Liver metabolites in C57BL/6J mice after CO2 euthanasia versus cervical dislocation

Two euthanasia methods were compared in fasted adult male C57BL/6J mice: CO2 inhalation and cervical dislocation. In both, the liver was removed after death and frozen in liquid nitrogen within about three minutes. Metabolites were measured by HILIC LC-MS in negative ion mode. CO2 causes hypercapnia and acidosis before death, whereas cervical dislocation kills almost instantly.

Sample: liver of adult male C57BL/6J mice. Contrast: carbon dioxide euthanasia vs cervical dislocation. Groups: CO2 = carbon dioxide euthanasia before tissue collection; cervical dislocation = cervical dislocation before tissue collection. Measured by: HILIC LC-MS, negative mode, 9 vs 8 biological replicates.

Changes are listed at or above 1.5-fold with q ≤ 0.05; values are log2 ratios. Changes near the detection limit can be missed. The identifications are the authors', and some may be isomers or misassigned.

Of 64 compounds tested, none was higher and 1 lower in “CO2” than in “cervical dislocation”.

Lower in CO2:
PE O-40:6: -0.7, 9/9 agree.

The liver metabolite profiles after the two methods are very similar. The ether phospholipid PE O-40:6 is modestly lower after CO2.